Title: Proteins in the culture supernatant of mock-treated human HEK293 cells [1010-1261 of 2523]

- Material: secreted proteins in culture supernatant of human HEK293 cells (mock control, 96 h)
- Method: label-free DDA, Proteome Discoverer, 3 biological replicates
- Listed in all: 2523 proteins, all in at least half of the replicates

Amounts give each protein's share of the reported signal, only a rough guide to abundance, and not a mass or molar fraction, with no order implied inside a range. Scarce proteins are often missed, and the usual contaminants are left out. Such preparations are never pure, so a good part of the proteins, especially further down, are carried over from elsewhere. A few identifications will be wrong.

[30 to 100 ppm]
- ABCF1, ATP-binding cassette sub-family F member 1 [Q8NE71]  usual location: cytoplasm and nucleus
- ADAMTS3, A disintegrin and metalloproteinase with thrombospondin motifs 3 [O15072]  usual location: secreted and extracellular space
- ADD1, Alpha-adducin [P35611]  usual location: cytoplasm and cytoskeleton
- ADGRE5, Adhesion G protein-coupled receptor E5 [P48960]  usual location: cell membrane and secreted
- ADI1, Acireductone dioxygenase [Q9BV57]  usual location: cytoplasm and nucleus
- ADRM1, Proteasomal ubiquitin receptor ADRM1 [Q16186]  usual location: cytoplasm and nucleus
- AGL, Glycogen debranching enzyme [P35573]  usual location: cytoplasm
- AIFM1, Apoptosis-inducing factor 1, mitochondrial [O95831]  usual location: mitochondrion and cytoplasm
- AIP, AH receptor-interacting protein [O00170]  usual location: cytoplasm
- AK1, Adenylate kinase isoenzyme 1 [P00568]  usual location: cytoplasm
- ANXA4/ANXA5, Annexin A4 [P09525]  usual location: zymogen granule membrane
- AP1G1, AP-1 complex subunit gamma-1 [O43747]  usual location: Golgi and cytoplasmic vesicle
- AP2A1, AP-2 complex subunit alpha-1 [O95782]  usual location: cell membrane and membrane
- APOD, Apolipoprotein D [P05090]  usual location: secreted
- ARF5, ADP-ribosylation factor 5 [P84085]  usual location: Golgi and cytoplasm
- ARPC1B, Actin-related protein 2/3 complex subunit 1B [O15143]  usual location: cytoplasm and cytoskeleton
- ARPC5, Actin-related protein 2/3 complex subunit 5 [O15511]  usual location: cytoplasm and cytoskeleton
- ARPP19/ENSA, cAMP-regulated phosphoprotein 19 [P56211]  usual location: cytoplasm
- ATP5F1A, ATP synthase F(1) complex subunit alpha, mitochondrial [P25705]  usual location: mitochondrion and cell membrane
- ATP5F1B, ATP synthase F(1) complex subunit beta, mitochondrial [P06576]  usual location: mitochondrion
- ATP6V1A, V-type proton ATPase catalytic subunit A [P38606]  usual location: cytoplasm and cytosol
- ATP6V1B2, V-type proton ATPase subunit B, brain isoform [P21281]  usual location: apical cell membrane and melanosome
- B4GALT1, Beta-1,4-galactosyltransferase 1 [P15291]  usual location: Golgi and cell membrane
- BAG2, BAG family molecular chaperone regulator 2 [O95816]
- BAG3, BAG family molecular chaperone regulator 3 [O95817]  usual location: nucleus and cytoplasm
- BANF1, Barrier-to-autointegration factor [O75531]  usual location: nucleus and chromosome
- BCLAF1, Bcl-2-associated transcription factor 1 [Q9NYF8]  usual location: cytoplasm and nucleus
- BROX, BRO1 domain-containing protein BROX [Q5VW32]  usual location: nucleus
- BZW2/BZW1, eIF5-mimic protein 1 [Q9Y6E2]  usual location: cytoplasm
- C1R, Complement C1r subcomponent [P00736]  usual location: secreted and cell surface
- CAB39, Calcium-binding protein 39 [Q9Y376]  usual location: cytoplasm
- CANX, Calnexin [P27824]  usual location: endoplasmic reticulum and mitochondrion
- CAPN2, Calpain-2 catalytic subunit [P17655]  usual location: cytoplasm and cell membrane
- CAPNS1, Calpain small subunit 1 [P04632]  usual location: cytoplasm and cell membrane
- CARHSP1, Calcium-regulated heat-stable protein 1 [Q9Y2V2]  usual location: cytoplasm and p-body
- CBFB, Core-binding factor subunit beta [Q13951]  usual location: nucleus
- CBS, Cystathionine beta-synthase [P35520]  usual location: cytoplasm and nucleus
- CD81, CD81 antigen [P60033]  usual location: cell membrane and basolateral cell membrane
- CDH1, Cadherin-1 [P12830]  usual location: cell junction and adherens junction
- CDK1, Cyclin-dependent kinase 1 [P06493]  usual location: nucleus and cytoplasm
- CDK2/CDK1, Cyclin-dependent kinase 2 [P24941]  usual location: cytoplasm and cytoskeleton
- CFAP298, Cilia- and flagella-associated protein 298 [P57076]  usual location: cytoplasm and cytoskeleton
- CHMP4B, Charged multivesicular body protein 4b [Q9H444]  usual location: cytoplasm and cytosol
- CILP2, Cartilage intermediate layer protein 2 [Q8IUL8]  usual location: secreted and extracellular space
- CLINT1, Clathrin interactor 1 [Q14677]  usual location: cytoplasm and perinuclear region
- CLSTN2, Calsyntenin-2 [Q9H4D0]  usual location: postsynaptic cell membrane and endoplasmic reticulum
- CNP, 2',3'-cyclic-nucleotide 3'-phosphodiesterase [P09543]  usual location: membrane and melanosome
- COL4A6, Collagen alpha-6(IV) chain [Q14031]  usual location: secreted and extracellular space
- COPG1/COPG2, Coatomer subunit gamma-1 [Q9Y678]  usual location: cytoplasm and Golgi
- COPS7A, COP9 signalosome complex subunit 7a [Q9UBW8]  usual location: cytoplasm and nucleus
- CORO1B, Coronin-1B [Q9BR76]  usual location: cytoplasm and cytoskeleton
- COX5B, Cytochrome c oxidase subunit 5B, mitochondrial [P10606]  usual location: mitochondrion
- CPSF6, Cleavage and polyadenylation specificity factor subunit 6 [Q16630]  usual location: nucleus and nucleoplasm
- CPVL, Probable serine carboxypeptidase CPVL [Q9H3G5]
- CS, Citrate synthase, mitochondrial [O75390]  usual location: mitochondrion
- CSPG4, Chondroitin sulfate proteoglycan 4 [Q6UVK1]  usual location: cell membrane and apical cell membrane
- CSTF3, Cleavage stimulation factor subunit 3 [Q12996]  usual location: nucleus
- CTBP1, C-terminal-binding protein 1 [Q13363]  usual location: cytoplasm and nucleus
- CTNNB1, Catenin beta-1 [P35222]  usual location: cytoplasm and nucleus
- CTSB, Cathepsin B [P07858]  usual location: lysosome and melanosome
- CTSV, Cathepsin L2 [O60911]  usual location: lysosome
- CUL4B, Cullin-4B [Q13620]  usual location: cytoplasm and nucleus
- CYCS, Cytochrome c [P99999]  usual location: mitochondrion
- CYRIB, CYFIP-related Rac1 interactor B [Q9NUQ9]  usual location: membrane and mitochondrion
- DAZAP1, DAZ-associated protein 1 [Q96EP5]  usual location: cytoplasm and nucleus
- DCPS, m7GpppX diphosphatase [Q96C86]  usual location: cytoplasm and nucleus
- DDX3X, ATP-dependent RNA helicase DDX3X [O00571]  usual location: cell membrane and nucleus
- DHX38, Pre-mRNA-splicing factor ATP-dependent RNA helicase PRP16 [Q92620]  usual location: nucleus
- DIS3, Exosome complex exonuclease RRP44 [Q9Y2L1]  usual location: cytoplasm and nucleus
- DNAJB1, DnaJ homolog subfamily B member 1 [P25685]  usual location: cytoplasm and nucleus
- DNPH1, 5-hydroxymethyl-dUMP N-hydrolase [O43598]  usual location: cytoplasm and nucleus
- DPY30, Protein dpy-30 homolog [Q9C005]  usual location: nucleus and Golgi
- DPYSL2/CRMP1/DPYSL3, Dihydropyrimidinase-related protein 2 [Q16555]  usual location: cytoplasm and cytosol
- DUSP3, Dual specificity protein phosphatase 3 [P51452]  usual location: nucleus and cytoplasm
- DYNLL2/DYNLL1, Dynein light chain 2, cytoplasmic [Q96FJ2]  usual location: cytoplasm and cytoskeleton
- EFNA1, Ephrin-A1 [P20827]  usual location: cell membrane and secreted
- EIF2A, Eukaryotic translation initiation factor 2A [Q9BY44]
- EIF3D, Eukaryotic translation initiation factor 3 subunit D [O15371]  usual location: cytoplasm
- EIF4G3, Eukaryotic translation initiation factor 4 gamma 3 [O43432]
- ELOC, Elongin-C [Q15369]  usual location: nucleus
- EML4, Echinoderm microtubule-associated protein-like 4 [Q9HC35]  usual location: cytoplasm and cytoskeleton
- ENPP2, Autotaxin [Q13822]  usual location: secreted
- ENY2, Transcription and mRNA export factor ENY2 [Q9NPA8]  usual location: nucleus and nucleoplasm
- EPB41L2, Band 4.1-like protein 2 [O43491]  usual location: cytoplasm and cytoskeleton
- EPS15L1, Epidermal growth factor receptor substrate 15-like 1 [Q9UBC2]  usual location: cell membrane and nucleus
- EXOSC9, Exosome complex component RRP45 [Q06265]  usual location: cytoplasm and nucleus
- FAH, Fumarylacetoacetase [P16930]
- FERMT2, Fermitin family homolog 2 [Q96AC1]  usual location: cytoplasm and cell cortex
- FH, Fumarate hydratase, mitochondrial [P07954]  usual location: mitochondrion and cytoplasm
- FHL1, Four and a half LIM domains protein 1 [Q13642]  usual location: cytoplasm and nucleus
- FREM2, FRAS1-related extracellular matrix protein 2 [Q5SZK8]  usual location: cell membrane
- FTO, Alpha-ketoglutarate-dependent dioxygenase FTO [Q9C0B1]  usual location: nucleus and cytoplasm
- G6PD, Glucose-6-phosphate 1-dehydrogenase [P11413]  usual location: cytoplasm and cytosol
- GALNT18, Polypeptide N-acetylgalactosaminyltransferase 18 [Q6P9A2]  usual location: Golgi
- GBA1, Lysosomal acid glucosylceramidase [P04062]  usual location: lysosome
- GCLC, Glutamate--cysteine ligase catalytic subunit [P48506]
- GCN1, Stalled ribosome sensor GCN1 [Q92616]  usual location: cytoplasm
- GDF11, Growth/differentiation factor 11 [O95390]  usual location: secreted
- GNAI3, Guanine nucleotide-binding protein G(i) subunit alpha-3 [P08754]  usual location: cytoplasm and cell membrane
- GNG12, Guanine nucleotide-binding protein G(I)/G(S)/G(O) subunit gamma-12 [Q9UBI6]  usual location: cell membrane
- GPD1L, Glycerol-3-phosphate dehydrogenase 1-like protein [Q8N335]  usual location: cytoplasm
- HAT1, Histone acetyltransferase type B catalytic subunit [O14929]  usual location: nucleus and mitochondrion
- HDLBP, Vigilin [Q00341]  usual location: cytoplasm and nucleus
- HEBP1, Heme-binding protein 1 [Q9NRV9]  usual location: cytoplasm
- HGS, Hepatocyte growth factor-regulated tyrosine kinase substrate [O14964]  usual location: cytoplasm and early endosome membrane
- HIKESHI, Protein Hikeshi [Q53FT3]  usual location: cytoplasm and cytosol
- HMGA1, High mobility group protein HMG-I/HMG-Y [P17096]  usual location: nucleus and chromosome
- HNRNPUL1, Heterogeneous nuclear ribonucleoprotein U-like protein 1 [Q9BUJ2]  usual location: nucleus
- HNRNPUL2, Heterogeneous nuclear ribonucleoprotein U-like protein 2 [Q1KMD3]  usual location: nucleus
- HYPK, Huntingtin-interacting protein K [Q9NX55]  usual location: nucleus and cytoplasm
- IDE, Insulin-degrading enzyme [P14735]  usual location: cytoplasm and cytosol
- IGF2, Insulin-like growth factor 2 [P01344]  usual location: secreted
- IPO4, Importin-4 [Q8TEX9]  usual location: cytoplasm and nucleus
- ISOC1, Isochorismatase domain-containing protein 1 [Q96CN7]
- KIAA0319L, Dyslexia-associated protein KIAA0319-like protein [Q8IZA0]  usual location: cytoplasmic granule membrane and Golgi
- KPNA4/KPNA3, Importin subunit alpha-3 [O00629]  usual location: cytoplasm and nucleus
- LIN28B, Protein lin-28 homolog B [Q6ZN17]  usual location: nucleus and nucleolus
- LIN7C, Protein lin-7 homolog C [Q9NUP9]  usual location: cell membrane and basolateral cell membrane
- LMNB2, Lamin-B2 [Q03252]  usual location: nucleus
- LOXL3, Lysyl oxidase homolog 3 [P58215]  usual location: secreted and extracellular space
- LSM2, U6 snRNA-associated Sm-like protein LSm2 [Q9Y333]  usual location: nucleus
- LSM6, U6 snRNA-associated Sm-like protein LSm6 [P62312]  usual location: cytoplasm and nucleus
- LUC7L/LUC7L2, Putative RNA-binding protein Luc7-like 1 [Q9NQ29]
- LYPLA1, Acyl-protein thioesterase 1 [O75608]  usual location: cytoplasm and cell membrane
- LYPLA2, Acyl-protein thioesterase 2 [O95372]  usual location: cytoplasm
- LZIC, Protein LZIC [Q8WZA0]
- MANF, Mesencephalic astrocyte-derived neurotrophic factor [P55145]  usual location: secreted and endoplasmic reticulum
- MAP1B, Microtubule-associated protein 1B [P46821]  usual location: cytoplasm and cytoskeleton
- MAPT, Microtubule-associated protein tau [P10636]  usual location: cytoplasm and cytosol
- MAT2B, Methionine adenosyltransferase 2 subunit beta [Q9NZL9]
- MESD, LRP chaperone MESD [Q14696]  usual location: endoplasmic reticulum
- METAP2, Methionine aminopeptidase 2 [P50579]  usual location: cytoplasm
- MGAT1, Alpha-1,3-mannosyl-glycoprotein 2-beta-N-acetylglucosaminyltransferase [P26572]  usual location: Golgi and cytoplasm
- MIEN1, Migration and invasion enhancer 1 [Q9BRT3]  usual location: cytoplasm and cytosol
- MINPP1, Multiple inositol polyphosphate phosphatase 1 [Q9UNW1]  usual location: endoplasmic reticulum and secreted
- MOB1B, MOB kinase activator 1B [Q7L9L4]  usual location: cytoplasm and nucleus
- MPST, 3-mercaptopyruvate sulfurtransferase [P25325]  usual location: cytoplasm and mitochondrion
- MRI1, Methylthioribose-1-phosphate isomerase [Q9BV20]  usual location: nucleus and cytoplasm
- MYCBP, c-Myc-binding protein [Q99417]  usual location: cytoplasm and nucleus
- MYO1D, Unconventional myosin-Id [O94832]  usual location: cytoplasm and perikaryon
- NAA25, N-alpha-acetyltransferase 25, NatB auxiliary subunit [Q14CX7]  usual location: cytoplasm
- NACA, Nascent polypeptide-associated complex subunit alpha [Q13765]  usual location: cytoplasm and nucleus
- NAE1, NEDD8-activating enzyme E1 regulatory subunit [Q13564]  usual location: cell membrane
- NARS1, Asparagine--tRNA ligase, cytoplasmic [O43776]  usual location: cytoplasm
- NCDN, Neurochondrin [Q9UBB6]  usual location: cytoplasm and cytosol
- NCKAP1, Nck-associated protein 1 [Q9Y2A7]  usual location: cell membrane and cell projection
- NECTIN2, Nectin-2 [Q92692]  usual location: cell membrane
- NENF, Neudesin [Q9UMX5]  usual location: secreted and extracellular space
- NES, Nestin [P48681]
- NHLRC2, NHL repeat-containing protein 2 [Q8NBF2]  usual location: cytoplasm and cytosol
- NOP2, 28S rRNA (cytosine(4447)-C(5))-methyltransferase [P46087]  usual location: nucleus and nucleolus
- NOTCH1, Neurogenic locus notch homolog protein 1 [P46531]  usual location: cell membrane and late endosome membrane
- NOTCH2, Neurogenic locus notch homolog protein 2 [Q04721]  usual location: cell membrane and nucleus
- NPLOC4, Nuclear protein localization protein 4 homolog [Q8TAT6]  usual location: cytoplasm and cytosol
- NPPC, C-type natriuretic peptide [P23582]  usual location: secreted
- NPTXR, Neuronal pentraxin receptor [O95502]  usual location: membrane
- NRDC, Nardilysin [O43847]  usual location: mitochondrion and cell projection
- NUDT21, Cleavage and polyadenylation specificity factor subunit 5 [O43809]  usual location: nucleus and cytoplasm
- NUP50, Nuclear pore complex protein Nup50 [Q9UKX7]  usual location: nucleus and nuclear pore complex
- P3H1, Prolyl 3-hydroxylase 1 [Q32P28]  usual location: endoplasmic reticulum and secreted
- PACSIN2, Protein kinase C and casein kinase substrate in neurons protein 2 [Q9UNF0]  usual location: cytoplasm and cytoskeleton
- PCDH1, Protocadherin-1 [Q08174]  usual location: cell junction and cell membrane
- PCDH7, Protocadherin-7 [O60245]  usual location: cell membrane
- PDCL3, Phosducin-like protein 3 [Q9H2J4]  usual location: cytoplasm and perinuclear region
- PDS5A, Sister chromatid cohesion protein PDS5 homolog A [Q29RF7]  usual location: nucleus
- PDXP, Chronophin [Q96GD0]  usual location: cytoplasm and cytosol
- PEA15, Astrocytic phosphoprotein PEA-15 [Q15121]  usual location: cytoplasm
- PES1, Pescadillo homolog [O00541]  usual location: nucleus and nucleolus
- PHPT1, 14 kDa phosphohistidine phosphatase [Q9NRX4]  usual location: cytoplasm
- PLCG1, 1-phosphatidylinositol 4,5-bisphosphate phosphodiesterase gamma-1 [P19174]  usual location: cell projection and lamellipodium
- PLXNB2, Plexin-B2 [O15031]  usual location: cell membrane
- PNN, Pinin [Q9H307]  usual location: nucleus and cell junction
- PPM1A, Protein phosphatase 1A [P35813]  usual location: nucleus and cytoplasm
- PPME1, Protein phosphatase methylesterase 1 [Q9Y570]
- PPP1R2, Protein phosphatase inhibitor 2 [P41236]
- PPP1R7, Protein phosphatase 1 regulatory subunit 7 [Q15435]  usual location: nucleus
- PPP2CA, Serine/threonine-protein phosphatase 2A catalytic subunit alpha isoform [P67775]  usual location: cytoplasm and nucleus
- PRPSAP1/PRPSAP2, Phosphoribosyl pyrophosphate synthase-associated protein 1 [Q14558]
- PSMC1, 26S proteasome regulatory subunit 4 [P62191]  usual location: cytoplasm and nucleus
- PSMF1, Proteasome inhibitor PI31 subunit [Q92530]  usual location: cytoplasm and endoplasmic reticulum
- PSPC1, Paraspeckle component 1 [Q8WXF1]  usual location: nucleus and nucleolus
- PSPH, Phosphoserine phosphatase [P78330]  usual location: cytoplasm and cytosol
- PTMS, Parathymosin [P20962]
- PTPN23, Tyrosine-protein phosphatase non-receptor type 23 [Q9H3S7]  usual location: nucleus and cytoplasm
- PYM1, Partner of Y14 and mago [Q9BRP8]  usual location: cytoplasm and nucleus
- RAB1A, Ras-related protein Rab-1A [P62820]  usual location: Golgi and endoplasmic reticulum
- RAB6A, Ras-related protein Rab-6A [P20340]  usual location: Golgi and cytoplasmic vesicle
- RBM3, RNA-binding protein 3 [P98179]  usual location: nucleus and cytoplasm
- RCC1, Regulator of chromosome condensation [P18754]  usual location: nucleus and chromosome
- RNASE4, Ribonuclease 4 [P34096]  usual location: secreted
- RPL13A, Large ribosomal subunit protein uL13 [P40429]  usual location: cytoplasm
- RPL15, Large ribosomal subunit protein eL15 [P61313]  usual location: cytoplasm
- RPL18, Large ribosomal subunit protein eL18 [Q07020]  usual location: cytoplasm and cytosol
- RPL27, Large ribosomal subunit protein eL27 [P61353]  usual location: cytoplasm and cytosol
- RPL35, Large ribosomal subunit protein uL29 [P42766]  usual location: cytoplasm
- RPL36A, Large ribosomal subunit protein eL42 [P83881]  usual location: cytoplasm
- RPL38, Large ribosomal subunit protein eL38 [P63173]  usual location: cytoplasm
- RPL9, Large ribosomal subunit protein uL6 [P32969]  usual location: cytoplasm
- RPLP1, Large ribosomal subunit protein P1 [P05386]
- RPS23, Small ribosomal subunit protein uS12 [P62266]  usual location: cytoplasm and cytosol
- SEC13, Protein SEC13 homolog [P55735]  usual location: cytoplasmic vesicle and copii-coated vesicle membrane
- SEC23A, Protein transport protein Sec23A [Q15436]  usual location: cytoplasmic vesicle and copii-coated vesicle membrane
- SEPTIN11, Septin-11 [Q9NVA2]  usual location: cytoplasm and cytoskeleton
- SEPTIN2, Septin-2 [Q15019]  usual location: cytoplasm and cytoskeleton
- SERPINB6, Serpin B6 [P35237]  usual location: cytoplasm
- SEZ6L2, Seizure 6-like protein 2 [Q6UXD5]  usual location: cell membrane and endoplasmic reticulum
- SLC25A4, ADP/ATP translocase 1 [P12235]  usual location: mitochondrion and membrane
- SNRNP200, U5 small nuclear ribonucleoprotein 200 kDa helicase [O75643]  usual location: nucleus
- SNRPE, Small nuclear ribonucleoprotein E [P62304]  usual location: cytoplasm and cytosol
- SRSF2, Serine/arginine-rich splicing factor 2 [Q01130]  usual location: nucleus and nucleoplasm
- STAU1, Double-stranded RNA-binding protein Staufen homolog 1 [O95793]  usual location: cytoplasm and rough endoplasmic reticulum
- SUGP1, SURP and G-patch domain-containing protein 1 [Q8IWZ8]  usual location: nucleus
- SUPT16H, FACT complex subunit SPT16 [Q9Y5B9]  usual location: nucleus and chromosome
- SVEP1, Sushi, von Willebrand factor type A, EGF and pentraxin domain-containing protein 1 [Q4LDE5]  usual location: secreted and nucleus
- TBCE, Tubulin-specific chaperone E [Q15813]  usual location: cytoplasm and cytoskeleton
- TCEA1, Transcription elongation factor A protein 1 [P23193]  usual location: nucleus
- TCERG1, Transcription elongation regulator 1 [O14776]  usual location: nucleus
- TGOLN2, Trans-Golgi network integral membrane protein 2 [O43493]  usual location: cell membrane and Golgi
- THUMPD1, THUMP domain-containing protein 1 [Q9NXG2]
- TIAL1/TIA1, Nucleolysin TIAR [Q01085]  usual location: nucleus and cytoplasm
- TLN2/TLN1, Talin-2 [Q9Y4G6]  usual location: cytoplasm and cell junction
- TOMM34, Mitochondrial import receptor subunit TOM34 [Q15785]  usual location: cytoplasm and mitochondrion
- TPMT, Thiopurine S-methyltransferase [P51580]  usual location: cytoplasm
- TSNAX, Translin-associated protein X [Q99598]  usual location: cytoplasm and perinuclear region
- TTC4, Tetratricopeptide repeat protein 4 [O95801]  usual location: nucleus and nucleoplasm
- TTLL12, Tubulin--tyrosine ligase-like protein 12 [Q14166]  usual location: cytoplasm and midbody
- TWF1, Twinfilin-1 [Q12792]  usual location: cytoplasm and cytoskeleton
- TXLNA, Alpha-taxilin [P40222]
- TXNL1, Thioredoxin-like protein 1 [O43396]  usual location: cytoplasm and nucleus
- U2AF2, Splicing factor U2AF 65 kDa subunit [P26368]  usual location: nucleus
- UBA6, Ubiquitin-like modifier-activating enzyme 6 [A0AVT1]
- UBFD1, Ubiquitin domain-containing protein UBFD1 [O14562]
- UBQLN1/UBQLN2, Ubiquilin-1 [Q9UMX0]  usual location: cytoplasm and nucleus
- UFC1, Ubiquitin-fold modifier-conjugating enzyme 1 [Q9Y3C8]
- UFD1, Ubiquitin recognition factor in ER-associated degradation protein 1 [Q92890]  usual location: nucleus and cytoplasm
- USP10, Ubiquitin carboxyl-terminal hydrolase 10 [Q14694]  usual location: cytoplasm and nucleus
- VASP, Vasodilator-stimulated phosphoprotein [P50552]  usual location: cytoplasm and cytoskeleton
- VDAC1, Non-selective voltage-gated ion channel VDAC1 [P21796]  usual location: mitochondrion and cell membrane
- VEGFA, Vascular endothelial growth factor A, long form [P15692]  usual location: cytoplasm and nucleus
- VEGFC, Vascular endothelial growth factor C [P49767]  usual location: secreted
- VPS26A, Vacuolar protein sorting-associated protein 26A [O75436]  usual location: cytoplasm and endosome membrane
- WBP11, WW domain-binding protein 11 [Q9Y2W2]  usual location: nucleus and cytoplasm
- WDR12, Ribosome biogenesis protein WDR12 [Q9GZL7]  usual location: nucleus and nucleolus
- WNK1, Serine/threonine-protein kinase WNK1 [Q9H4A3]  usual location: cytoplasm and nucleus
- XPO5, Exportin-5 [Q9HAV4]  usual location: nucleus and cytoplasm
- XPO7, Exportin-7 [Q9UIA9]  usual location: cytoplasm and nucleus
- YOD1, Ubiquitin thioesterase OTU1 [Q5VVQ6]  usual location: cytoplasm
- YTHDF2, YTH domain-containing family protein 2 [Q9Y5A9]  usual location: cytoplasm and cytosol
- ZC3H4, Zinc finger CCCH domain-containing protein 4 [Q9UPT8]  usual location: chromosome
- ZFR, Zinc finger RNA-binding protein [Q96KR1]  usual location: nucleus and cytoplasm
- ZNF207, BUB3-interacting and GLEBS motif-containing protein ZNF207 [O43670]  usual location: nucleus and chromosome
- ZNF428, Zinc finger protein 428 [Q96B54]